# Rab GDP dissociation inhibitor (NCU05288), Neurospora crassa

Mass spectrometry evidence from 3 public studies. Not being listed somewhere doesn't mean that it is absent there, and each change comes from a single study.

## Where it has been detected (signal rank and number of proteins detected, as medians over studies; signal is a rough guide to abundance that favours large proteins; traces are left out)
mycelium  no. 84 of 3600 (1 study)
conidia  no. 84 of 3600 (1 study)
cultured cells  no. 150 of 3200 (2 studies, 140 to 170)